**Mus musculus Rp2 (Protein XRP2)**

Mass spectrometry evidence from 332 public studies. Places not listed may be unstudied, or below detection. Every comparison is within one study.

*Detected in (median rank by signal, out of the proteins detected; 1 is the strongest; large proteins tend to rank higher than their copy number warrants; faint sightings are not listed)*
  spinal cord macrophages [#790 of 8400 (1 study)]
  cortical astrocytes [#790 of 6500 (1 study)]
  blood myeloid cells [#770 of 6000 (1 study)]
  bone marrow neutrophils [#770 of 3700 (4 studies, 600 to 1400)]
  microglia [#1100 of 6000 (9 studies, middle half 890 to 1100)]
  liver-recruited macrophages [#990 of 4600 (1 study)]
  Hoxb8-derived neutrophils [#950 of 3900 (1 study)]
  splenic red pulp macrophages [#1300 of 6400 (1 study)]
  gonadal white adipocytes [#1400 of 7600 (1 study)]
  cultured microglia [#1400 of 7000 (1 study)]
  preosteoclasts [#1300 of 5600 (1 study)]
  kidney glomerulus [#1700 of 8800 (1 study)]
  bone marrow monocytes [#1200 of 4100 (1 study)]
  Th17 cells [#1500 of 6000 (1 study)]
  macrophages [#1500 of 5500 (2 studies, 1400 to 1600)]
  dorsal root ganglion macrophages [#880 of 1900 (1 study)]
  Hoxb8-derived macrophages [#1500 of 5100 (2 studies, 1300 to 1600)]
  colon epithelium (Mus musculus with Citrobacter rodentium) [#1600 of 6300 (1 study)]
  synovial fluid [#920 of 2000 (1 study)]
  pelvis [#1600 of 6100 (1 study)]
  femur [#1700 of 6200 (1 study)]
  N9 microglia [#1700 of 6300 (1 study)]
  forearm bone [#1800 of 6400 (1 study)]
  forebrain [#2000 of 7600 (1 study)]
  spleen [#2000 of 7000 (10 studies, middle half 1700 to 2200)]
  subcutaneous adipose tissue [#2200 of 8700 (1 study)]
  olfactory bulb [#1400 of 3600 (3 studies, 390 to 1700)]
  bone marrow-derived dendritic cells (Mus musculus with Murine coronavirus) [#1200 of 2600 (1 study)]
  lung neutrophils [#1500 of 4000 (2 studies, 1300 to 1800)]
  bone marrow-derived macrophages [#1900 of 6200 (8 studies, middle half 1700 to 2400)]
  intestinal epithelial cells [#2100 of 7300 (1 study)]
  calvaria [#1700 of 4600 (1 study)]
  J774A.1 cells [#1900 of 5900 (1 study)]
  bone marrow [#1700 of 4400 (4 studies, 500 to 2300)]
  visceral adipose tissue [#2400 of 8700 (1 study)]
  reticulocytes [#1100 of 1900 (1 study)]
  astrocytes [#2100 of 6800 (2 studies, 1200 to 3100)]
  marginal zone B cells [#1800 of 4900 (1 study)]
  splenic marginal zone B cells [#1800 of 4900 (1 study)]
  bone marrow-derived dendritic cells [#1400 of 2900 (2 studies, 1200 to 1600)]
  thoracic aorta [#2400 of 7900 (1 study)]
  bone marrow inflammatory monocytes [#2200 of 6700 (1 study)]
  alveolar macrophages [#1700 of 4000 (1 study)]
  pancreatic cancer cells [#2300 of 7100 (1 study)]
  peritoneal macrophages [#2300 of 6800 (1 study)]
  cerebral microvessels [#1300 of 2300 (1 study)]
  spinal cord stem cell cultures [#2500 of 7700 (1 study)]
  small intestine epithelium [#2000 of 4900 (1 study)]
  pancreas [#2400 of 7400 (2 studies, 2300 to 2600)]
  thalamus [#2700 of 8800 (1 study)]
  gastric epithelial cells [#1900 of 4400 (1 study)]
  tendon [#1800 of 3600 (1 study)]
  colon [#2700 of 8200 (4 studies, 1100 to 3100)]
  RAW264.7 cells [#2200 of 5500 (2 studies, 1500 to 2900)]
  IMG microglial cells [#2600 of 7700 (2 studies, 2300 to 3000)]
  pancreatic islets [#2300 of 5900 (5 studies, 520 to 3200)]
  aorta [#2000 of 4400 (3 studies, 2000 to 2800)]
  sciatic nerve [#2500 of 7000 (3 studies, 2500 to 2600)]
  submandibular gland [#1900 of 3900 (1 study)]
  colon epithelial cells [#2300 of 5800 (4 studies, 1700 to 3000)]
  large intestine [#2600 of 7300 (1 study)]
  muscle [#1800 of 3500 (1 study)]
  AML12 cells [#2300 of 5800 (2 studies, 1600 to 3100)]
  lens fiber cells [#1500 of 2400 (1 study)]
  ileum [#2400 of 6100 (1 study)]
  sublingual gland [#2000 of 3900 (1 study)]
  lung [#2400 of 6000 (16 studies, middle half 2300 to 3100)]
  MutuDC cells [#2500 of 6400 (1 study)]
  blood basophils [#1900 of 3700 (1 study)]
  Hoxb8 progenitor cells [#2200 of 4800 (1 study)]
  peritoneal mast cells [#2200 of 4700 (1 study)]
  lung tumor [#2400 of 5500 (1 study)]
  hepatoma cells [#3000 of 8600 (1 study)]
  lineage-negative bone marrow cells [#2000 of 4000 (1 study)]
  small intestine [#2500 of 6000 (2 studies, 2400 to 2700)]
  KP-1 cells [#2000 of 3600 (1 study)]
  peripheral nerve [#1800 of 2900 (1 study)]
  superior mesenteric artery [#1600 of 2400 (1 study)]
  immortalized bone marrow-derived macrophages [#2400 of 5400 (2 studies, 1900 to 2900)]
  leukemia stem cells [#2600 of 6100 (2 studies, 560 to 4600)]
  proximal colon [#2600 of 5900 (1 study)]
  γδT17 cells [#2700 of 6100 (1 study)]
  distal colon [#2700 of 6000 (1 study)]
  kidney tubules [#2700 of 6100 (2 studies, 2400 to 3000)]
  subcutaneous white adipose tissue [#2700 of 6100 (3 studies, 2300 to 3400)]
  GT1-7 cells [#2300 of 4200 (1 study)]
  gonadal adipose tissue [#2800 of 6400 (1 study)]
  B cells [#2700 of 6000 (3 studies, 2000 to 3200)]
  fibroblasts [#3200 of 7900 (1 study)]
  cerebellum [#2800 of 6000 (7 studies, 1400 to 3700)]
  lung fibroblasts [#3000 of 7100 (1 study)]
  nucleus pulposus [#2300 of 4300 (1 study)]
  KPK cells [#2200 of 3700 (1 study)]
  skin fibroblasts [#2700 of 5400 (1 study)]
  brain [#2900 of 6000 (24 studies, middle half 2500 to 3200)]
  peritoneal exudate cells [#2600 of 4700 (1 study)]
  activated B cells [#3300 of 7800 (2 studies, 2900 to 3700)]
  B16 cells [#2800 of 5600 (1 study)]
  mammary xenograft tumor (Homo sapiens with Mus musculus) [#3400 of 8100 (1 study)]
  liver sinusoidal endothelial cells [#3100 of 6500 (1 study)]
  adipose tissue [#3100 of 6500 (1 study)]
  thymus [#3400 of 7900 (2 studies, 3400 to 3500)]
  AML cells [#2900 of 5600 (1 study)]
  inhibitory forebrain neurons [#2400 of 3800 (1 study)]
  intestine [#3400 of 7600 (3 studies, 1700 to 5000)]
  hematopoietic progenitor cells [#3200 of 6600 (1 study)]
  BV-2 cells [#3600 of 8100 (1 study)]
  BMA3.1A7 cells [#3000 of 5500 (1 study)]
  brain endothelial cells [#3000 of 5500 (3 studies, 2700 to 3400)]
  striatum [#3200 of 6500 (5 studies, 2500 to 3600)]
  prefrontal cortex [#3200 of 6200 (3 studies, 2500 to 3500)]
  hypothalamus [#3300 of 6700 (4 studies, 2900 to 3800)]
  spleen B cells [#3100 of 5900 (2 studies, 2700 to 3600)]
  MIN6 cells [#3700 of 8300 (1 study)]
  T cells [#3100 of 5700 (2 studies, 2800 to 3400)]
  kidney [#3200 of 5900 (16 studies, middle half 2900 to 3900)]
  brown adipose tissue [#3200 of 6000 (4 studies, 2900 to 4200)]
  epididymal white adipose tissue [#3300 of 6200 (3 studies, 2300 to 3600)]
  small cell lung cancer cells [#3200 of 5700 (1 study)]
  embryonic stem cells [#3200 of 5600 (7 studies, 2800 to 4700)]
  jejunum [#3700 of 7600 (2 studies, 3500 to 3900)]
  cortico-hippocampal neurons [#2700 of 4000 (1 study)]
  hippocampal neurons [#3600 of 7300 (2 studies, 3400 to 3900)]
  hippocampus [#3300 of 5800 (17 studies, middle half 2700 to 3600)]
  cerebral cortex [#3500 of 6800 (5 studies, 2400 to 4000)]
  CD4+ T cells [#3600 of 7100 (4 studies, 2200 to 5100)]
  preMegE bone marrow progenitors [#2800 of 4200 (1 study)]
  dorsal root ganglion [#3800 of 7900 (3 studies, 1700 to 3800)]
  skeletal muscle [#3400 of 6100 (2 studies, 2300 to 4400)]
  glomerulus [#3400 of 6200 (2 studies, 1800 to 4900)]
  natural killer cells [#2900 of 4600 (2 studies, 2800 to 3100)]
  NSC-34 cells [#3400 of 6300 (1 study)]
  diaphragm [#3400 of 6100 (1 study)]
  embryonic fibroblasts [#3500 of 6700 (11 studies, middle half 3000 to 3800)]
  testis [#4000 of 8400 (1 study)]
  tenocytes [#3400 of 6200 (1 study)]
  skin [#3200 of 5400 (2 studies, 1800 to 4700)]
  bEnd.3 cells [#3300 of 5600 (1 study)]
  right atrium [#3300 of 5500 (2 studies, 3000 to 3500)]
  mast cells [#3600 of 6600 (1 study)]
  neural retina [#3200 of 5300 (1 study)]
  stomach [#3900 of 7700 (3 studies, 2700 to 4000)]
  left atrium [#3200 of 5300 (2 studies, 3000 to 3500)]
  Paneth cells [#3000 of 4600 (1 study)]
  mIMCD3 cells [#3300 of 5500 (1 study)]
  cancer-associated fibroblasts [#3300 of 5500 (1 study)]
  spinal cord neural stem cells [#3300 of 5400 (1 study)]
  B16-F10 cells [#3900 of 7400 (1 study)]
  liver [#3600 of 6300 (22 studies, middle half 3000 to 4200)]
  cytotoxic T cells [#3700 of 6600 (1 study)]
  heart left ventricle [#3200 of 5000 (1 study)]
  cardiomyocytes [#3500 of 5800 (2 studies, 2900 to 4000)]
  Paneth cells (Mus musculus with Salmonella enterica) [#3100 of 4600 (1 study)]
  iKras PDAC cells [#3300 of 5100 (1 study)]
  somites [#4100 of 7500 (1 study)]
  LM3 cells [#3600 of 5800 (1 study)]
  blood progenitor cells [#4300 of 8300 (1 study)]
  immortalized macrophages [#3300 of 4900 (1 study)]
  ovary [#4000 of 6900 (2 studies, 2900 to 5000)]
  retina [#3700 of 6100 (5 studies, 2500 to 5300)]
  Th2 cells [#4100 of 7200 (1 study)]
  anterior presomitic mesoderm [#4200 of 7500 (1 study)]
  neuroblastoma tumor [#4500 of 8200 (2 studies, 4300 to 4600)]
  cortical neurons [#4100 of 6900 (3 studies, 3900 to 4500)]
  paw skin [#4100 of 6900 (2 studies, 4000 to 4300)]
  CGR8 cells [#3900 of 6000 (1 study)]
  heart [#3900 of 6000 (5 studies, 1800 to 4600)]
  lymph node T cells [#4200 of 7000 (1 study)]
  podocytes [#4500 of 7400 (1 study)]
  posterior presomitic mesoderm [#4500 of 7400 (1 study)]
  Hepa 1-6 cells [#4600 of 7800 (1 study)]
  primary neurons [#5000 of 9200 (1 study)]
  glomeruli [#5300 of 9700 (1 study)]
  pluripotent stem cells [#4500 of 7000 (1 study)]
  cortex [#4400 of 6700 (1 study)]

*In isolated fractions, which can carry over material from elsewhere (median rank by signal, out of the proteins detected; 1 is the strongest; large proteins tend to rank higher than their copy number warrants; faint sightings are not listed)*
  splenic dendritic cells, plasma membrane [#64 of 1400 (1 study)]
  brain, myelin [#120 of 1000 (1 study)]
  spleen, integral membranes [#290 of 2200 (1 study)]
  dermal microvascular endothelial cells, extracellular vesicles [#480 of 3300 (1 study)]
  bone marrow-derived macrophages, phagosomes [#470 of 2100 (1 study)]
  brain endothelial cells, extracellular vesicles [#790 of 4900 (1 study)]
  MC3T3-E1 cells, matrix vesicles [#480 of 1600 (1 study)]
  T-cell blasts, exosomes [#670 of 3100 (1 study)]
  bone marrow, membranes [#1200 of 8500 (1 study)]
  T-cell blasts, T-cell immunological synaptosomes [#780 of 3300 (1 study)]
  brain microvessels, microvascular fragments [#1400 of 9100 (1 study)]
  spinal cord, insoluble fraction [#940 of 3800 (1 study)]
  gonadal white adipocytes, culture medium [#1400 of 6900 (1 study)]
  small intestinal epithelial cells, membranes [#1900 of 6400 (1 study)]

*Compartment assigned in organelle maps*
  plasma membrane [cortical neurons, liver, E14TG2a cells]

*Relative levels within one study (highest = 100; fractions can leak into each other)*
  brain 100, kidney 74, liver 38
  lung 100, spleen 27
  cultured microglia 100, microglia 72, BV-2 cells 15
  brain 100, kidney 53, liver 31
  spleen 100, small intestine 81, lung 68, bone marrow 67, down to liver 14
  olfactory bulb 100, hippocampus 25, frontal cortex 20, cerebellum 19, down to septum 16
  fractions of 4T1 cells: small extracellular vesicles 100, large extracellular vesicles 84, 2800 g pellet 65, motile vesicles 59, down to blebbisomes 39

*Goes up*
  CYLD-deficient vs wild-type, day 3 of reprogramming, in mouse embryonic fibroblasts and early iPSC colonies during reprogramming with Yamanaka factors: 1.7-fold (n=3)
  day 4 neutrophils vs day 0 progenitors, control cells, in neutrophils differentiated from mouse Hoxb8 cells for 4 days vs mouse Hoxb8 cell-derived progenitors, before differentiation: 3.6-fold (n=3)
  CCl4 vs olive oil control, in liver of male C57BL/6 mice: 1.5-fold (n=3)
  day 21 vs day 7 of osteogenic differentiation, in matrix vesicles isolated from extracellular matrix of MC3T3-E1 mouse osteoblast cultures: 1.5-fold (n=3)
  IFN-γ activation vs resting, in phagosomes isolated from RAW264.7 mouse macrophages: 8.8-fold (n=3)
  Pkp2 conditional knockout vs control, in right ventricle of mice: 1.4-fold (n=5)
  round spermatids vs late diplotene spermatocytes, in sorted male germ cells from mouse testis: quantified only in Round spermatids (n=3)
  14-week-old vs 4-week-old females, in sciatic nerve of C57BL/6J mice: 1.5-fold (n=3)
  imiquimod with vehicle gel vs vehicle gel only, in back skin of adult mice: 1.6-fold (n=6)
  4 weeks vs 1 week of age, in spleen of C57BL/6J mice: 1.8-fold (n=10)

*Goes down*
  activated vs naive, in primary B cells from mouse lymph nodes: 2.6-fold (n=3)
  anti-IgM (40 h) vs naive, in B cells purified from lymph nodes of adult C57BL/6 mice: 1.6-fold (n=3)
  anti-IgM + anti-CD40 (40 h) vs naive, in B cells purified from lymph nodes of adult C57BL/6 mice: 2.2-fold (n=3)
  anti-IgM + anti-CD40 + IL-4 (40 h) vs naive, in B cells purified from lymph nodes of adult C57BL/6 mice: 1.9-fold (n=3)
  anti-IgM + IL-4 (40 h) vs naive, in B cells purified from lymph nodes of adult C57BL/6 mice: 1.9-fold (n=3)
  2iL to serum/LIF for 7 days vs 2iL, in mouse E14Tg2a embryonic stem cells: 1.7-fold (n=3)
  120 h vs 0 h, in mouse embryonic stem cell-derived gastruloids: 1.9-fold (n=3)
  96 h vs 0 h, in mouse embryonic stem cell-derived gastruloids: 2.1-fold (n=3)
  LPS (24 h) vs untreated, in immortalized mouse macrophages (wild type): 2-fold (n=3)
  Ndufs4 knockout vs non-targeting control, in allograft tumors of mouse melanoma cells grown in C57BL/6 mice: 1.7-fold (n=4)
  APP NL-G-F knock-in vs wild type, 12 months old, in CD11b-positive microglia isolated from cerebrum of mice: 1.9-fold (n=3)
  Mov10l1 conditional knockout vs littermate control, in testes of adult mice: 4.5-fold (n=5)

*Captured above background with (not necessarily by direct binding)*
  10 µM sterculic acid vs vehicle, no LPS, in streptavidin pull-downs of biotin-tetrazine clicked proteins from mouse DC2.4 dendritic cells: 6.7-fold (n=3)
  10 µM sterculic acid vs vehicle, both after 100 ng/mL LPS for 24 h, in streptavidin pull-downs of biotin-tetrazine clicked proteins from mouse DC2.4 dendritic cells: 10-fold (n=3)
  hydroxylamine-treated vs no-hydroxylamine control, untreated cells, in acyl-biotin exchange pull-downs from immortalized mouse bone marrow-derived macrophages: quantified only in untreated HA+ (n=3)
  hydroxylamine-treated vs no-hydroxylamine control, LPS-stimulated cells, in acyl-biotin exchange pull-downs from immortalized mouse bone marrow-derived macrophages: quantified only in LPS HA+ (n=3)

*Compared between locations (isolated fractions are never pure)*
  MoVes vs large EVs, in extracellular vesicles from mouse 4T1 breast cancer cells: 1.5-fold lower (n=3)
  CD11b-high vs CD11b-low precursors, both from control mice, in Mus musculus bone marrow monocytes: 1.5-fold higher (n=4)
  kidney vs brain, in Mus musculus: 1.4-fold lower (n=2)
  kidney vs brain, in Mus musculus: 1.9-fold lower (n=2)
  liver vs brain, in Mus musculus: 2.6-fold lower (n=2)
  liver vs brain, in Mus musculus: 3.3-fold lower (n=2)
  lung vs liver, ZT7, in Mus musculus nuclear extract: 6.3-fold higher (n=3)
  lung vs liver, ZT10, in Mus musculus nuclear extract: 3.3-fold higher (n=3)
  nucleus vs whole cell input, in mouse neural stem cells: 1.6-fold higher (n=4)
  nucleus vs cytosol, in mouse neural stem cells: 2.4-fold higher (n=4)
  pDC vs cDC2, in Mus musculus: 1.6-fold lower (n=4)
  preCFU-E vs preMegE, both wild type, in Mus musculus: 1.7-fold lower (n=3)
  TIS vs parental cell lysate, in Mus musculus T-cell blasts: quantified only in CD4 TIS (n=3)
  exosomes vs parental cell lysate, in Mus musculus T-cell blasts: quantified only in CD4 exosomes (n=3)
  tendon vs central muscle, in soleus muscle of mice, dissected into parts: quantified only in tendon (n=4)

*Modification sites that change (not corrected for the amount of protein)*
  Y37 phosphotyrosine (Q9EPK2): Fgfr2 lacking exon 18 vs full-length Fgfr2, in mouse NMuMG mammary epithelial cells stably expressing the indicated construct: 1.9-fold higher (n=3)